Retinol-binding protein 4 (Rbp4) in Mus musculus

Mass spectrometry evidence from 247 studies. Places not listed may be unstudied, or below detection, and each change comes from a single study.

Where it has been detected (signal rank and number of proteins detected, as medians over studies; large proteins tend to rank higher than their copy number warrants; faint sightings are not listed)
amniotic fluid [no. 22 of 530 (1 study)]
ascites [no. 99 of 1500 (2 studies, 42 to 160)]
cerebrospinal fluid [no. 96 of 900 (8 studies, middle half 78 to 110)]
efferent mesenteric lymph [no. 67 of 350 (1 study)]
afferent mesenteric lymph [no. 71 of 330 (1 study)]
blood plasma [no. 84 of 440 (19 studies, middle half 67 to 96)]
blood serum [no. 79 of 350 (7 studies, 51 to 150)]
synovial fluid [no. 190 of 2000 (1 study)]
epididymal white adipose tissue [no. 590 of 5300 (4 studies, 300 to 1400)]
subcutaneous white adipose tissue [no. 680 of 6100 (3 studies, 520 to 1500)]
bronchoalveolar lavage fluid [no. 290 of 1100 (3 studies, 120 to 600)]
visceral adipose tissue [no. 750 of 6300 (2 studies, 250 to 1300)]
subcutaneous adipose tissue [no. 1100 of 6200 (2 studies, 570 to 1600)]
pancreatic islets [no. 1100 of 5700 (6 studies, 580 to 2900)]
blood plasma (Mus musculus with Candida albicans) [no. 300 of 450 (1 study)]
feces (microbial community with Mus musculus) [no. 400 of 750 (1 study)]
glomerulus [no. 1200 of 6200 (4 studies, 720 to 3900)]
hepatocytes [no. 1400 of 6600 (3 studies, 1200 to 2500)]
bloodstream-form parasites (Trypanosoma brucei brucei with Mus musculus) [no. 1300 of 5300 (1 study)]
gonadal adipose tissue [no. 1600 of 6400 (1 study)]
brain endothelial cells [no. 1700 of 7200 (1 study)]
liver [no. 1400 of 4800 (85 studies, middle half 1000 to 1800)]
back skin [no. 1200 of 3600 (1 study)]
kidney cortex [no. 810 of 1700 (1 study)]
primary hepatocytes [no. 1400 of 4900 (2 studies, 1000 to 1800)]
pancreatic ductal adenocarcinoma xenograft (Homo sapiens with Mus musculus) [no. 1100 of 2800 (1 study)]
thoracic aorta [no. 1900 of 7900 (1 study)]
kidney [no. 1600 of 5100 (22 studies, middle half 1200 to 2000)]
head [no. 1700 of 5800 (1 study)]
embryo head [no. 2100 of 7400 (1 study)]
saliva [no. 1300 of 2700 (1 study)]
brown adipose tissue [no. 1800 of 5300 (6 studies, 1500 to 2100)]
pancreatic beta cells [no. 1300 of 2700 (2 studies, 260 to 2400)]
quadriceps muscle [no. 1800 of 4700 (2 studies, 1300 to 2200)]
right atrium [no. 1900 of 5500 (2 studies, 1800 to 2100)]
lung [no. 2100 of 6300 (13 studies, middle half 1500 to 2900)]
posterior presomitic mesoderm [no. 2300 of 7400 (1 study)]
left atrium [no. 2000 of 5300 (2 studies, 1900 to 2100)]
skin [no. 2100 of 5500 (2 studies, 1800 to 2400)]
heart [no. 1900 of 4600 (19 studies, middle half 1500 to 2900)]
muscle [no. 1700 of 3500 (1 study)]
cardiac outflow tract [no. 2300 of 6200 (1 study)]
lung tumor [no. 2000 of 4400 (1 study)]
bone marrow [no. 2700 of 7600 (2 studies)]
cancer-associated fibroblasts [no. 2300 of 5500 (1 study)]
skeletal muscle [no. 2000 of 4200 (6 studies, 1100 to 3800)]
pancreas [no. 2800 of 7400 (2 studies, 2300 to 3300)]
neuroblastoma tumor [no. 3100 of 8200 (2 studies, 2100 to 4200)]
heart left ventricle [no. 2500 of 5100 (2 studies, 1600 to 3400)]
somites [no. 3000 of 7500 (1 study)]
left ventricle [no. 2500 of 4900 (3 studies, 2300 to 3200)]
right ventricle [no. 2500 of 5100 (1 study)]
ovary [no. 3000 of 6900 (2 studies, 2800 to 3100)]
Purkinje cells [no. 1800 of 2600 (1 study)]
testis [no. 3200 of 7800 (4 studies, 2500 to 3700)]
adipose tissue [no. 2900 of 6500 (1 study)]
spleen [no. 3100 of 7400 (6 studies, 2300 to 5200)]
sciatic nerve [no. 3000 of 6700 (4 studies, 2400 to 3300)]
gonadal white adipocytes [no. 3200 of 7600 (1 study)]
gastrocnemius muscle [no. 2400 of 4100 (3 studies, 1600 to 2800)]
diaphragm [no. 2900 of 6100 (1 study)]
anterior presomitic mesoderm [no. 3300 of 7500 (1 study)]
jejunum [no. 3400 of 7600 (2 studies, 1200 to 5700)]
kidney tubules [no. 3200 of 6600 (1 study)]
nucleus pulposus [no. 2600 of 4300 (1 study)]
stomach [no. 3700 of 8000 (2 studies, 2900 to 4400)]
embryo [no. 3100 of 5700 (1 study)]
colon [no. 4000 of 8800 (3 studies, 3400 to 4700)]
nucleus accumbens [no. 3400 of 5400 (1 study)]
soleus muscle [no. 3200 of 4800 (3 studies, 2300 to 3200)]
hypothalamus [no. 3600 of 6200 (2 studies, 3000 to 4200)]
thymus [no. 4400 of 7900 (2 studies, 3300 to 5400)]
cerebral cortex [no. 4100 of 6800 (1 study)]
brain [no. 4300 of 7400 (3 studies, 2900 to 4700)]
large intestine [no. 4300 of 7300 (1 study)]
intestine [no. 4600 of 7800 (2 studies, 3700 to 5500)]
splenic red pulp macrophages [no. 4200 of 6400 (1 study)]
proximal colon [no. 4100 of 5900 (1 study)]
blood myeloid cells [no. 4200 of 6000 (1 study)]
colon epithelium (Mus musculus with Citrobacter rodentium) [no. 4400 of 6300 (1 study)]
glomeruli [no. 5700 of 9700 (1 study)]

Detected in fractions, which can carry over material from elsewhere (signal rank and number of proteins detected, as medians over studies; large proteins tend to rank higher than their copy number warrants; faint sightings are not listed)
blood serum, HDL [no. 30 of 610 (1 study)]
blood serum, depleted of abundant proteins [no. 56 of 680 (2 studies, 32 to 81)]
blood serum, LDL [no. 56 of 400 (1 study)]
blood serum, VLDL [no. 120 of 960 (1 study)]
liver, extracellular matrix [no. 420 of 2800 (1 study)]
liver, mitochondria [no. 560 of 2600 (2 studies, 510 to 620)]
liver, cytoplasm [no. 1600 of 6600 (1 study)]
kidney, nuclear extract [no. 2000 of 7200 (1 study)]

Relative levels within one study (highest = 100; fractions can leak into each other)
liver 100, kidney 97, brain 29
skeletal muscle 100, heart 90, kidney 78, gonadal adipose tissue 71, down to large intestine 18
sciatic nerve 100, paw skin 43, dorsal root ganglion 29
posterior presomitic mesoderm 100, somites 57, anterior presomitic mesoderm 46

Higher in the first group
adipocyte-derived extracellular vesicles from epididymal white adipose tissue of male C57BL/6J mice, isolated by ultracentrifugation; obese vs lean mice, ultracentrifugation-isolated AdEVs: 3.3× (n=4)
adipocyte-derived extracellular vesicles from epididymal white adipose tissue of male C57BL/6J mice, isolated by size-exclusion chromatography; obese vs lean mice, SEC-isolated AdEVs: 2× (n=4)
aorta segments of adult male Ldlr-/- mice; angiotensin II infusion vs saline: 1.5× (n=48)
aorta of Ldlr-deficient mice; high-fat diet vs regular chow diet, 6 months: 3.1× (n=4)
B cells purified from lymph nodes of adult C57BL/6 mice; anti-CD40 (40 h) vs naive: 4.4× (n=3)
blood plasma of male C57BL/6J mice; high-fat diet vs chow diet, both without exercise: 1.6× (n=11)
inguinal white adipose tissue of adult male C57BL/6J mice; high-fat diet-induced obesity vs chow-fed control: 2.6× (n=5)
kidney lysosomal fractions of mice; AEP knockout vs wild type: 25× (n=3)
kidney of adult mice; high-fat diet vs standard diet, in wild-type mice: 1.8× (n=4)
kidney of male mice; ischemia-reperfusion injury vs sham, both on methionine-deprived diet: 1.7× (n=3)
mitochondria isolated from liver of adult C3H/HeJ mice; DEN-induced tumor vs saline-treated liver: 2.4× (n=8)
mitochondria isolated from liver of adult C3H/HeJ mice; DEN-induced tumor vs nontumor tissue of DEN-treated mice: 2.1× (n=9)
liver of mice; CDAHFD vs regular chow: 2.1× (n=6)
liver of male C57BL/6 mice; CCl4 vs olive oil control: 1.5× (n=3)
liver of LAP-tTA/tetO-MYC mice; MYC-driven hepatocellular carcinoma (MYC on) vs normal liver (MYC off): 1.8× (n=9)
liver of adult C57BL/6 mice; NRF1 knockout vs control: 1.9× (n=12)
liver tissue of adult male C57BL/6N mice on a high-fat diet vs liver tissue of adult male C57BL/6N mice on a chow diet; high-fat diet vs chow diet, both vehicle-treated: 3.3× (n=3)
ultrapure mitochondria isolated from liver of adult male C57BL/6N mice on a high-fat diet vs ultrapure mitochondria isolated from liver of adult male C57BL/6N mice on a chow diet; high-fat diet vs chow diet, both vehicle-treated: 4.1× (n=3)
liver of mice; Suox knockout vs wild type: 1.9× (n=5)
liver of Ldlr-deficient mice; high-fat diet vs regular chow diet, 6 months: 1.6× (n=6)
lung of adult C57BL/6J mice; bleomycin (21 days) vs PBS, in wild type: 1.6× (n=3)
pancreas of mice; cerulein-induced acute pancreatitis vs sham: 2.4× (n=6)
tears of adult female mice; corneal abrasion (18 h) vs basal, in Pax6+/+ mice: quantified only in Female WT abraded (n=5)
tears of adult male mice; corneal abrasion (18 h) vs basal, in Pax6+/+ mice: quantified only in Male WT abraded (n=5)
24 h urine collections from adult LRP2(fl/fl);apoE-Cre mice; proximal tubule megalin deletion vs Cre-negative control, before cardiac arrest and CPR: 29× (n=2)

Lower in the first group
CD19+ B cells sorted from lymph nodes of adult C57BL/6 mice; LPS and IL-4 (24 h) vs naive: 2.2× (n=3)
B cells purified from lymph nodes of adult C57BL/6 mice; anti-IgM (40 h) vs naive: quantified only in naive (n=3)
blood plasma of C57BL/6J wild-type mice; Candida albicans infection vs naive, in wild-type mice: 5.6× (n=6)
blood plasma of TCRα-deficient mice; Candida albicans infection vs naive, in TCRα-deficient mice: 4× (n=6)
blood plasma of 8-week-old C57BL/6J wild-type mice; yeast infection (72 h) vs naive, in wild-type mice: 5.6× (n=6)
blood plasma of 8-week-old TCRα-knockout mice; yeast infection (72 h) vs naive, in TCRα-knockout mice: 4× (n=6)
blood plasma of C57BL/6 (Black) mice; 5 days after Trypanosoma brucei brucei infection vs before infection, in control Black mice: 12× (n=4)
blood plasma of haptoglobin-knockout mice; 5 days after Trypanosoma brucei brucei infection vs before infection, in haptoglobin-knockout mice: 7× (n=4)
blood plasma of C57BL/6 (Black) mice; 12 days after Trypanosoma brucei brucei infection vs before infection, in control Black mice: 2.6× (n=3)
blood plasma of haptoglobin-knockout mice; 12 days after Trypanosoma brucei brucei infection vs before infection, in haptoglobin-knockout mice: 2.2× (n=3)
small-protein-enriched blood plasma of male C57BL/6J mice; cold (5 °C) vs thermoneutral (30 °C), 3 weeks: 1.5× (n=8)
serum of adult male DBA/2 mice; malaria-associated ARDS at 7 days post-infection vs uninfected control: 3.1× (n=4)
serum of adult male DBA/2 mice; malaria-associated ARDS at 9 days post-infection vs uninfected control: 3× (n=4)
DTT/ACN-treated serum of adult male DBA/2 mice; malaria-associated ARDS at 9 days post-infection vs uninfected control: 6.7× (n=4)
TCA/acetone-precipitated serum of adult male DBA/2 mice; malaria-associated ARDS at 9 days post-infection vs uninfected control: 2.1× (n=4)
serum of mice; H. pylori gavage (4 weeks) vs water gavage: 2.6× (n=6)
gastrocnemius muscle of adult male mice; muscle-specific Taz knockout vs wild type, both on high-fat control diet: 1.6× (n=5)
NP-40 soluble fraction of left ventricles of 14-17 week old mice; Rbm20 P635L knock-in vs wild type: 1.4× (n=6)
NP-40 soluble fraction of left ventricles of 14-17 week old mice; Rbm20 R636Q knock-in vs wild type: 1.4× (n=6)
kidney of adult male C57BL/6 mice; sepsis-associated acute kidney injury vs sepsis without kidney injury, both 24 h after LPS: 2.1× (n=6)
liver of C57BL/6N-background mice; Apc/Smad4 intestinal cancer cachexia vs wild-type littermates, females: 1.5× (n=2)
liver of BALB/c nude mice; SEKI melanoma xenograft cachexia vs tumour-free controls, females: 2.3× (n=2)
liver of BALB/c nude mice; SEKI melanoma xenograft cachexia vs tumour-free controls, males: 1.6× (n=2)
liver of male C57BL/6 mice; NPLC0393 vs no NPLC0393, both with CCl4: 2.1× (n=3)
liver of mice; HPRT1 DsiRNA lipid nanoparticles vs no lipid nanoparticles, LDLR knockout: 2.3× (n=3)
livers of adult female mice after 24 h fasting; hepatocyte Tsc1 knockout vs wild type: 1.4× (n=4)
livers of adult female mice after 24 h fasting; hepatocyte Tsc1 knockout with RagA GTP vs wild type: 1.8× (n=4)
liver of adult male CD2F1 mice; C26 tumour-bearing cachexia vs PBS control, both vehicle-treated: 2.2× (n=4)
lung of adult C57BL/6J mice; Adh5 knockout vs wild type, both bleomycin-treated: 1.5× (n=3)
lung of mice; Bothrops jararaca venom (24 h) vs saline: 1.7× (n=6)
back skin of adult mice; imiquimod with vehicle gel vs vehicle gel only: 1.6× (n=6)

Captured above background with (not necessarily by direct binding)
lysosome immunoprecipitates from liver of adult mice; LysoTag (L+) lysosome IP vs control (L-) IP: 36× (n=3)

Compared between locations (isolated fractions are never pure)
Mus musculus; distal vs proximal colon epithelium: 1.8× lower (n=4)
Mus musculus; kidney vs brain: 3× higher (n=2)
Mus musculus; kidney vs brain: 3.3× higher (n=2)
Mus musculus nuclear extract; kidney vs liver, ZT4: 2.6× higher (n=3)
Mus musculus nuclear extract; kidney vs liver, ZT7: 1.9× higher (n=3)
hepatocytes sorted by CD73 and E-cadherin from mouse liver; lobule layer 8 vs lobule layer 1: 3.2× lower (n=5)
Mus musculus; liver vs brain: 3.4× higher (n=2)
Mus musculus; lung vs kidney: quantified only in kidney (n=3)
Mus musculus nuclear extract; lung vs liver, ZT10: 3.2× lower (n=3)
FACS-sorted embryonic (E15.5) pancreatic epithelial cells of Ngn3-Venus fusion reporter mice; endocrine-progenitor-enriched (Ngn3-Venus positive) vs non-EP cells: 9.7× higher (n=4)
heart tissue of mice; right atrium vs right ventricle: 1.9× higher (n=3)